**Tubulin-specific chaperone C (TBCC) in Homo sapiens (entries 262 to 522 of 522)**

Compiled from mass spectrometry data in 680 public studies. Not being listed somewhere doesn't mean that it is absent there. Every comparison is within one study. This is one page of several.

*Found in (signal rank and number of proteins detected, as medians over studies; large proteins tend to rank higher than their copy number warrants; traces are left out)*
- renal proximal tubular epithelial cells  rank 3300 of 7500 (1 study)
- granulosa cells  rank 2900 of 5700 (1 study)
- IMR-32 cells  rank 2200 of 3200 (1 study)
- renal proximal tubular epithelial cells (Homo sapiens with BK polyomavirus)  rank 3300 of 7500 (1 study)
- breast  rank 3100 of 6600 (2 studies, 2400 to 3900)
- cerebral organoids  rank 3200 of 6800 (5 studies, 2700 to 3800)
- MCF10A cells  rank 3300 of 7300 (4 studies, 3000 to 3700)
- endothelial colony forming cells  rank 3500 of 8300 (1 study)
- SK-MEL-2 cells  rank 3200 of 6600 (1 study)
- MM.1S cells  rank 3100 of 6400 (6 studies, 2500 to 3900)
- BT-20 cells  rank 3500 of 8100 (1 study)
- JeKo-1 cells  rank 2900 of 5500 (1 study)
- HFFF-TERT fibroblasts (Homo sapiens with Vaccinia virus)  rank 3300 of 6900 (2 studies, 3000 to 3500)
- LM2 cells  rank 3400 of 7400 (1 study)
- MFM223 and MDA-MB-231 cells  rank 3300 of 6900 (1 study)
- retinal pigment epithelium  rank 3300 of 7100 (1 study)
- PSN1 cells  rank 3700 of 8900 (1 study)
- cervical squamous cell carcinoma cells  rank 3100 of 6300 (1 study)
- pancreatic tumor  rank 3600 of 8200 (2 studies, 2500 to 4600)
- NCI-H23 cells  rank 2900 of 5400 (2 studies, 1200 to 4600)
- brain organoids (Homo sapiens with Oropouche virus)  rank 2900 of 5200 (1 study)
- U937 cells  rank 3100 of 6100 (4 studies, 2500 to 3800)
- hESC-derived organoids  rank 3400 of 7200 (1 study)
- BLM cells  rank 3500 of 7700 (1 study)
- brain endothelial cells  rank 3700 of 8500 (1 study)
- Hs 578T cells  rank 3000 of 5600 (2 studies, 2400 to 3600)
- OCI-Ly1 cells  rank 3600 of 7900 (1 study)
- JJN-3 cells  rank 3700 of 8400 (1 study)
- aortic endothelial cells  rank 3700 of 8600 (1 study)
- Ewing sarcoma xenograft tumors (Homo sapiens with Mus musculus)  rank 3000 of 5600 (1 study)
- lung endothelial cells  rank 3700 of 8500 (1 study)
- KMS-34 cells  rank 2800 of 4700 (1 study)
- glioblastoma cells  rank 3400 of 7200 (3 studies, 2800 to 4300)
- COR-L24 cells  rank 3700 of 8500 (1 study)
- neutrophils  rank 2900 of 5000 (1 study)
- liver endothelial cells  rank 3800 of 8400 (1 study)
- SW480 cells  rank 3500 of 7400 (6 studies, 2300 to 5500)
- blood neutrophils  rank 2700 of 4300 (5 studies, 2300 to 2900)
- pancreatic cancer cell lines  rank 2400 of 3500 (1 study)
- blood platelets  rank 2600 of 4100 (1 study)
- BT40 cells  rank 2800 of 4600 (1 study)
- Panc-1 cells  rank 3400 of 6600 (5 studies, 2100 to 3500)
- prostate cancer organoids  rank 3500 of 7100 (1 study)
- HUVEC  rank 3800 of 8500 (3 studies, 2800 to 4000)
- bone marrow mesenchymal stromal cells  rank 3200 of 5800 (1 study)
- HUVEC-CS cells  rank 3200 of 5900 (1 study)
- AML cells  rank 3100 of 5700 (3 studies, 3000 to 3400)
- SNU-C5 cells (Homo sapiens with Escherichia coli)  rank 4000 of 9100 (1 study)
- NCI-H1568 cells  rank 3500 of 7200 (1 study)
- A549 cells  rank 3600 of 7300 (17 studies, middle half 3200 to 4200)
- MOLT-4 cells  rank 3000 of 5000 (1 study)
- RC-K8 cells  rank 3700 of 7800 (1 study)
- RPMI-8226 cells  rank 3300 of 6200 (2 studies, 3000 to 3600)
- pluripotent stem cell-derived neurons  rank 2700 of 4100 (1 study)
- synovial fibroblasts  rank 3200 of 6000 (1 study)
- Mono-Mac-6 cells  rank 3300 of 6000 (1 study)
- cardiac endothelial cells  rank 3900 of 8400 (1 study)
- U251 cells  rank 3400 of 6600 (2 studies, 3100 to 3700)
- MM6 cells  rank 3200 of 5900 (1 study)
- ovarian clear cell carcinoma cells  rank 3300 of 6100 (1 study)
- T-ALL cells  rank 3600 of 7500 (1 study)
- RPTEC/TERT1 cells  rank 2700 of 4000 (1 study)
- AMO-1 cells  rank 3100 of 5300 (1 study)
- midbrain organoids  rank 3400 of 6300 (1 study)
- blood outgrowth endothelial cells  rank 3900 of 8300 (1 study)
- A-498 cells  rank 3700 of 7400 (1 study)
- kidney endothelial cells  rank 3900 of 8500 (1 study)
- MV4-11 cells  rank 3600 of 7000 (4 studies, 3400 to 3900)
- myocardium  rank 3300 of 6000 (1 study)
- T-REx-293 cells  rank 3600 of 7100 (2 studies, 3100 to 4100)
- A549-hACE2 cells  rank 3500 of 6700 (1 study)
- A549-hACE2 cells (Homo sapiens with Severe acute respiratory syndrome coronavirus 2)  rank 3500 of 6700 (1 study)
- Caco-2 cells (Homo sapiens with Severe acute respiratory syndrome coronavirus 2)  rank 3000 of 4700 (2 studies, 2900 to 3000)
- differentiated neural progenitor cells  rank 3300 of 5900 (1 study)
- SNU-C5 cells  rank 3900 of 8000 (1 study)
- BeWo b30 cells  rank 2800 of 4000 (1 study)
- HaCaT cells (Homo sapiens with Human alphaherpesvirus 1)  rank 3500 of 6600 (1 study)
- AGS cells  rank 3200 of 5300 (3 studies, 3100 to 3300)
- iPSC-derived myoblasts  rank 3300 of 5700 (1 study)
- iPSC-derived midbrain progenitor cells  rank 3600 of 6700 (1 study)
- cancer cell lines  rank 3700 of 6900 (2 studies, 3500 to 3800)
- Calu-3 cells  rank 3800 of 7400 (2 studies, 2500 to 5100)
- WM239A cells  rank 3700 of 7200 (1 study)
- endometrium  rank 2800 of 4000 (1 study)
- Jurkat cells  rank 3800 of 7500 (8 studies, middle half 3600 to 4300)
- skull bone marrow  rank 2900 of 4300 (1 study)
- glioma stem cells  rank 4100 of 8500 (2 studies, 3600 to 4600)
- SKOV3-IP1 cells  rank 3500 of 6300 (1 study)
- SUM159PT cells  rank 3300 of 5500 (3 studies, 3200 to 3500)
- CD4+CCR6+ T cells  rank 3100 of 5000 (1 study)
- MEL202 R625G-DEG cells  rank 3900 of 7900 (1 study)
- A375 cells  rank 3500 of 6200 (9 studies, middle half 3400 to 3600)
- T2 cells  rank 3100 of 4700 (1 study)
- umbilical vein endothelial cells  rank 3500 of 6200 (2 studies, 2900 to 4100)
- brain  rank 3100 of 4900 (4 studies, 1100 to 4000)
- HT-29 cells  rank 4100 of 8300 (4 studies, 2200 to 4200)
- VCaP cells  rank 3500 of 6300 (2 studies, 2600 to 4500)
- A549 cells (Homo sapiens with Simian adenovirus Y25 with Severe acute respiratory syndrome coronavirus 2)  rank 3600 of 6400 (1 study)
- skin tumor  rank 3600 of 6500 (1 study)
- anterior lens capsule  rank 3300 of 5500 (1 study)
- bone marrow plasma cells  rank 3500 of 5900 (1 study)
- peripheral blood mononuclear cells  rank 3500 of 6100 (4 studies, 3100 to 4600)
- choroid plexus organoids  rank 3600 of 6300 (1 study)
- A549 cells (Homo sapiens with Severe acute respiratory syndrome coronavirus 2)  rank 3500 of 6000 (2 studies, 2900 to 4100)
- iPSC-derived cardiomyocytes  rank 3600 of 6400 (4 studies, 3000 to 5000)
- MEG-01 cells  rank 3900 of 7300 (2 studies, 2800 to 5000)
- U1 cells (Homo sapiens with Human immunodeficiency virus 1)  rank 3700 of 6400 (1 study)
- SNU-423 cells  rank 3700 of 6600 (1 study)
- HFFF-TERT fibroblasts (Homo sapiens with human cytomegalovirus)  rank 3500 of 5800 (1 study)
- HBEC3-KT cells  rank 3100 of 4600 (1 study)
- JHOC-5 cells  rank 3800 of 6900 (2 studies, 2000 to 5600)
- A549-ACE2 cells (Homo sapiens with Severe acute respiratory syndrome coronavirus 2)  rank 3300 of 5200 (1 study)
- KYSE-270 cells  rank 4200 of 8300 (1 study)
- NALM-6 cells  rank 4200 of 8100 (1 study)
- gastric cancer cell lines  rank 4000 of 7500 (1 study)
- UM-UC-3 cells  rank 3400 of 5200 (1 study)
- cultured adipocytes  rank 3600 of 6000 (1 study)
- testis  rank 3500 of 5700 (1 study)
- ARPE-19 cells  rank 3800 of 6600 (2 studies, 2800 to 4800)
- A549-ACE2 cells  rank 3400 of 5100 (1 study)
- NT2-D1 cells  rank 3300 of 4800 (1 study)
- sperm  rank 3900 of 6800 (2 studies, 3100 to 4700)
- HMC3 cells  rank 4200 of 8100 (2 studies, 3000 to 5500)
- Caco-2 cells  rank 3300 of 4900 (4 studies, 2900 to 3500)
- K029A cells  rank 3900 of 6600 (1 study)
- KG-1 cells  rank 3700 of 6000 (1 study)
- PL-21 cells  rank 3600 of 5700 (1 study)
- liver metastasis  rank 4000 of 7000 (1 study)
- SW620 cells  rank 4000 of 6800 (3 studies, 2800 to 4400)
- SIG-M5 cells  rank 3700 of 5800 (1 study)
- iPSC-derived microglia  rank 3900 of 6700 (2 studies, 3600 to 4200)
- microglia  rank 4100 of 7200 (1 study)
- patient-derived tumoroids  rank 3900 of 6600 (1 study)
- HMy2.C1R cells  rank 4300 of 7700 (1 study)
- OE33 cells  rank 3600 of 5500 (1 study)
- left atrium  rank 3500 of 5300 (1 study)
- Calu-3 cells (Homo sapiens with Severe acute respiratory syndrome coronavirus 2)  rank 4200 of 7400 (3 studies, 2500 to 4900)
- cultured breast cell line  rank 4100 of 6900 (1 study)
- CD4+ CAR-T cells  rank 3500 of 5100 (1 study)
- jejunal enterocytes  rank 3800 of 6200 (1 study)
- articular chondrocytes  rank 4200 of 7200 (1 study)
- NB4 cells  rank 3800 of 6000 (1 study)
- heart left ventricle  rank 4100 of 6800 (2 studies, 3700 to 4500)
- EBC-1 cells  rank 4200 of 7100 (1 study)
- H4 cells  rank 3600 of 5100 (1 study)
- DKFZ-BT40 cells  rank 3800 of 5600 (1 study)
- THP-1 macrophages (Homo sapiens with Vaccinia virus)  rank 4200 of 7200 (1 study)
- CD34+ hematopoietic stem/progenitor cells  rank 4200 of 7000 (1 study)
- KM12L4a cells  rank 3800 of 5600 (1 study)
- UT-7 cells  rank 3900 of 5900 (1 study)
- exocrine pancreas parenchyma  rank 3900 of 5900 (1 study)
- SD-1 cells  rank 3800 of 5700 (1 study)
- A375R cells  rank 3800 of 5600 (1 study)
- GP2d cells  rank 4200 of 6700 (1 study)
- pleura  rank 3800 of 5500 (1 study)
- memory T cells  rank 3800 of 5500 (1 study)
- TEX cells  rank 4200 of 6800 (1 study)
- SU.86.86 cells  rank 4600 of 7900 (1 study)
- RS4;11 cells  rank 4000 of 5800 (1 study)
- OCI-AML5 cells  rank 4000 of 5900 (1 study)
- U-87 MG cells  rank 4600 of 7900 (2 studies, 4100 to 5200)
- KG-1a cells  rank 4100 of 6000 (1 study)
- HCCLM3 cells  rank 4100 of 5800 (1 study)
- ML-2 cells  rank 4000 of 5800 (1 study)
- SET-2 cells  rank 4100 of 5900 (1 study)
- SKM-1 cells  rank 4100 of 6000 (1 study)
- Hep3B2.1-7 cells  rank 4400 of 6600 (1 study)
- pericytes  rank 4400 of 6500 (1 study)
- organotypic epidermis  rank 4500 of 6700 (1 study)
- SW1990 cells  rank 4600 of 7000 (1 study)
- pericytes (Homo sapiens with Severe acute respiratory syndrome coronavirus 2)  rank 4400 of 6500 (1 study)
- RCC4 cells  rank 4400 of 6300 (1 study)
- cultured cancer cells  rank 5000 of 8300 (1 study)
- pericytes (Homo sapiens with Human immunodeficiency virus 1 with Severe acute respiratory syndrome coronavirus 2)  rank 4500 of 6500 (1 study)
- valve interstitial cells  rank 4900 of 7600 (1 study)
- liver sinusoidal endothelial cells  rank 4600 of 6800 (1 study)
- 293T cells (Homo sapiens with Severe acute respiratory syndrome coronavirus 2)  rank 4900 of 7600 (1 study)
- LS1034 cells  rank 5000 of 7900 (1 study)
- iPSC-derived retinal pigment epithelium  rank 5000 of 7600 (1 study)
- OV81.2 cells  rank 4900 of 7200 (1 study)
- 293T cells  rank 5000 of 7600 (1 study)
- head and neck squamous cell carcinoma tumor  rank 6100 of 9200 (1 study)

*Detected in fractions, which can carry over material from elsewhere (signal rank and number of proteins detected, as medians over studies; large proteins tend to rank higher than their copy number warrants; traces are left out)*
- K562 cells, NP-40-soluble fraction  rank 1000 of 5400 (1 study)
- virions (Zaire ebolavirus with Homo sapiens)  rank 840 of 3300 (1 study)
- IMR-90 cells, soluble fraction  rank 1700 of 7100 (1 study)
- fibroblasts, cytosol  rank 1800 of 6100 (1 study)
- IMR-90 cells, insoluble fraction  rank 2000 of 7300 (1 study)

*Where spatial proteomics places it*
- cytosol  HEK293 cells, SGBS adipocytes, SGBS preadipocytes, iNeurons, A549 cells

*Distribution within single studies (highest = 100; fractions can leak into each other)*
- EOL-1 cells 100, MOLM-13 cells 89, MM6 cells 83, U-937 cells 82, down to OCI-AML3 cells 35
- SH-4 cells 100, SK-MEL-1 cells 91, G-361 cells 78, A375 cells 62, down to SK-MEL-3 cells 48
- TT cells 100, COR-L24 cells 84, KYSE-270 cells 51, SU.86.86 cells 39
- SK-N-AS cells 100, CAL-33 cells 76, HEK293T cells 75, Jurkat cells 36
- U2OS cells 100, RPE1 cells 89, HCT116 cells 56, HEK293T cells 46
- HLE cells 100, SNU-387 cells 98, HLF cells 96, HepG2 cells 92, down to HuH-6 cells 45
- A431 cells 100, MCF7 cells 71, K562 cells 59, NCI-H2030 cells 48, down to Jurkat cells 22
- MIA PaCa-2 cells 100, Panc 10.05 cells 72, PANC-1 cells 43, SW1990 cells 22, down to AsPC-1 cells 17
- HLE cells 100, SNU-387 cells 99, HLF cells 95, HepG2 cells 92, down to Huh-6 cells 44
- CaOV3 cells 100, OVSAHO cells 82, A2780 cells 70, SK-OV-3 cells 70, down to IGROV1 cells 41
- fractions of neural stem cells: cytosol 100, whole 84, nucleus 40
- K562 cells 100, NOMO-1 cells 51, MOLM-16 cells 24

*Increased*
- human A549 cells | NS1 G184R vs NS1 G184 virus (F103/M106 background) | 1.7× (n=6)
- human A549 cells | NS1 G184R vs NS1 G184 virus (dsRNA-binding mutant, F103/M106 background) | 1.7× (n=6)
- hepatic progenitor cells (day 9 of differentiation) derived from human embryonic stem cells | HNF4A DNA-binding domain deletion vs wild type, at day 9 | 1.7× (n=4)
- H9 human embryonic stem cells differentiating into induced neurons by NGN2 induction | day 8 vs day 0 of neuronal differentiation | 1.5× (n=2)
- H9 human embryonic stem cells differentiating into induced neurons by NGN2 induction | day 10 vs day 0 of neuronal differentiation | 1.4× (n=2)
- H9 human embryonic stem cells differentiating into induced neurons by NGN2 induction | day 12 vs day 0 of neuronal differentiation | 1.5× (n=2)
- human KOLF2.1J iPSCs differentiated into neurons in culture | day 28 of neuronal differentiation vs undifferentiated iPSCs | 2× (n=5)
- lysosomes isolated by Lyso-IP from human K562 CRISPRi cells (total lysosomal extract) | ATP6V1E1 knockdown vs non-targeting control | 1.5× (n=3)
- liver tissue from patients with hepatocellular carcinoma | hepatocellular carcinoma tumor vs adjacent non-tumor tissue | 2.1× (n=124)
- formalin-fixed paraffin-embedded liver tissue from patients with hepatocellular carcinoma | lymphocyte-rich hepatocellular carcinoma vs adjacent normal tissue | 1.9× (n=13)
- human LUHMES cells differentiated towards neurons in culture | day 15 of differentiation vs day 0, wild type | 1.7× (n=3)
- early-stage non-small cell lung cancer tumours | large cell neuroendocrine carcinoma vs adenocarcinoma | 1.3× (n=10)
- laser-microdissected cells from FFPE lymph node tissue of a patient with composite lymphoma | classical Hodgkin lymphoma cells vs germinal centre B cells | quantified only in cHL (n=4, technical repeats)
- human PaTu-8988T pancreatic cancer cells | 5 uM brequinar (24 h) vs DMSO | 1.5× (n=3)
- human SK-N-BE2 neuroblastoma cells | VZV infection (48 h) vs uninfected | 1.8× (n=12)

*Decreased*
- extracellular vesicles isolated from human amniotic fluid | term vs second trimester gestation | 2.1× (n=6)
- chromatin fraction of human BLaER1 cells | ML-792 (SUMOi) vs DMSO, 24 h after induction | 3.8× (n=3)
- human neocortex-derived neuroepithelial stem cell cultures | 60 days of differentiation vs undifferentiated stem cells | 1.9× (n=3)
- human neocortex-derived neuroepithelial stem cell cultures | 90 days of differentiation vs undifferentiated stem cells | 1.6× (n=3)
- human neocortex-derived neuroepithelial stem cell cultures | 120 days of differentiation vs undifferentiated stem cells | 1.9× (n=2)
- human HCC827 lung adenocarcinoma cells | gefitinib-resistant HCC827/GR vs parental HCC827 | 1.8× (n=3)
- human HCCLM3 hepatocellular carcinoma cells | TGFB1 (10 ng/mL, 48 h) vs untreated | 2.8× (n=3)
- human HFF-1 foreskin fibroblasts | HCMV infection (72 h) vs mock, in wild-type cells | 1.6× (n=4)
- human HFF-1 foreskin fibroblasts | HCMV infection (72 h) vs mock, in ZAP knockout cells | 2× (n=4)
- human induced pluripotent stem cells 201B7 vs human dermal fibroblasts HDF1388 in culture | iPSC 201B7 vs parental dermal fibroblasts | 2.1× (n=3)
- human induced pluripotent stem cells differentiated into keratinocytes in culture | day 17 of differentiation vs day 0 | 1.6× (n=5)
- human Ff-I01 iPSCs differentiated into hepatocyte-like cells in 2D culture | day 7 of differentiation vs day 0 iPSCs | 1.6× (n=3)
- human Ff-I01 iPSCs differentiated into hepatocyte-like cells in 2D culture | day 9 of differentiation vs day 0 iPSCs | 1.8× (n=3)
- human Ff-I01 iPSCs differentiated into hepatocyte-like cells in 2D culture | day 11 of differentiation vs day 0 iPSCs | 2.3× (n=3)
- human Ff-I01 iPSCs differentiated into hepatocyte-like cells in 2D culture | day 13 of differentiation vs day 0 iPSCs | 2.9× (n=3); this study has 2 more such comparisons
- human jejunal enteroids derived from adult stem cells | apical-out suspension culture vs Matrigel culture, both in differentiation medium for 6 days | 2.1× (n=4)
- human Jurkat T cells | activation for 18 h vs unstimulated | 1.5× (n=3)
- human MDA-MB-231 breast cancer cells | palbociclib (7 days) vs DMSO, in serum-containing medium | 1.3× (n=2)
- human MHH-ES-1 Ewing sarcoma cells with doxycycline-inducible EWSR1-FLI1 shRNA | doxycycline-induced EWSR1-FLI1 knockdown vs untreated | 1.7× (n=3)
- human MKL-1 Merkel cell carcinoma cells | TA shRNA knockdown vs wild type (10 days) | 1.5× (n=3)
- human OE33 oesophageal adenocarcinoma cells | radioresistant OE33R vs parental radiosensitive OE33P | 1.6× (n=4)
- human PANC-1 pancreatic cancer cells | PRLX-93936 (500 nM, 10 h) vs DMSO | 1.6× (n=3)
- human PaTu-8902 pancreatic cancer cells | 500 nM brequinar (7 days) vs DMSO | 1.6× (n=3)
- human ReNcell neural stem cells differentiated into neurons | day 18 vs day 0 of neuronal induction, 3D culture | 1.5× (n=2)
- human SH-SY5Y neuroblastoma cells | retinoic acid in 10% FBS for 6 days vs undifferentiated | 1.7× (n=3)
- human SH-SY5Y neuroblastoma cells | retinoic acid then retinoic acid plus TPA in 10% FBS for 6 days vs undifferentiated | 1.6× (n=3)
- in vitro stimulated primary human T cells | chronic vs acute stimulation at day 8 | 3.1× (n=3)
- undifferentiated human THP-1 monocytic cells | 20 nm ammonium gold nanoparticles (15 µg/mL, 24 h) vs untreated | 2.2× (n=3)
- PMA-differentiated human THP-1 macrophages vs human THP-1 cells | PMA-differentiated M0 macrophages vs undifferentiated THP-1 monocytes | 2× (n=3)

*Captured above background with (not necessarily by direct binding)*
- Af1521 macrodomain pull-downs from human HEK293T cells expressing YFP-PARP14 vs empty control-bead pull-downs from human HEK293T cells expressing YFP-PARP14 | Af1521 beads vs empty beads, with wild-type PARP14 expressed | quantified only in WT Af1521 (n=5, technical repeats)

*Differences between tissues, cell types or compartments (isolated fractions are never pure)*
- Homo sapiens CD4+ T cells | nucleus vs cytosol, resting cells | 4× lower (n=3)
- Homo sapiens CD4+ T cells | membrane/organelle fraction vs cytosol, resting cells | 2.7× lower (n=3)
- Homo sapiens HEK293F cells | nuclear fraction vs cytoplasmic fraction | 4× lower (n=4)
- Homo sapiens | HT-29 cells vs iPSCs | 1.4× lower (n=3)
- Homo sapiens | KURAMOCHI vs CAOV3 cells | 1.7× lower (n=6)
- human neural stem cells | nucleus vs whole cell input | 1.8× lower (n=4)
- human neural stem cells | nucleus vs cytosol | 2.4× lower (n=4)
- Homo sapiens | islets vs exocrine tissue, non-pregnant | 2.3× higher (n=6)
- Homo sapiens | RKO cells vs iPSCs | 1.3× lower (n=3)
- Homo sapiens skeletal muscle | type II vs type I fibers, before training | 1.5× higher (n=12)
- Homo sapiens skeletal muscle | type II vs type I fibers, before training | 1.6× higher (n=12)

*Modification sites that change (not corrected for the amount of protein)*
- S168 phosphorylation (Q15814): human cardiac myocytes (HCM) in culture | 10% serum (10 min) vs untreated | 1.7× higher (n=4)
- S168 phosphorylation (Q15814): human MIA PaCa-2 pancreatic cancer cells | MRTX1257 (24 h) vs DMSO | 1.5× lower (n=4)
- S168 phosphorylation (Q15814): human retinal pigment epithelial cells | okadaic acid vs untreated | 1.6× higher (n=3)
- S168 phosphorylation (Q15814): human SW-480 colorectal adenocarcinoma cells | LB-100 (4 µM, 12 h) vs untreated | 3.3× higher (n=4)
- S168 phosphorylation (Q15814): human SW837 colorectal cancer cells | MRTX1257 (72 h) vs DMSO | 1.4× lower (n=4)